Cricetulus griseus Eif2s1 Eukaryotic translation initiation factor 2 subunit 1

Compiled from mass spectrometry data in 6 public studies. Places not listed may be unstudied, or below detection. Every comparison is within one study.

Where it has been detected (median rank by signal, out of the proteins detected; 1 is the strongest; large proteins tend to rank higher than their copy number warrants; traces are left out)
CHO-K1GS cells  no. 230 of 4700 (1 study)
CHO-K1 cells  no. 190 of 3000 (5 studies, 130 to 260)

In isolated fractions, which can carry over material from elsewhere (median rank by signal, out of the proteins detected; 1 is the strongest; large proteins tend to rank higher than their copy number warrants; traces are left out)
CHO cells, culture medium  no. 270 of 1400 (1 study)